== IDH1 Isocitrate dehydrogenase, Chlorocebus sabaeus [A0A0D9RCE1] ==

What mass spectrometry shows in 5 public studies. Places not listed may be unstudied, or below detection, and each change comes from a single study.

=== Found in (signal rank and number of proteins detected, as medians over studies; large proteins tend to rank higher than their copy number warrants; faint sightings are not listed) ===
  Vero E6 cells (Chlorocebus sabaeus with Severe acute respiratory syndrome coronavirus 2): #540 of 4300 (4 studies, 190 to 1700)
  Vero E6 cells: #1300 of 5100 (2 studies, 150 to 2400)
  COS-7 cells: #2000 of 7900 (1 study)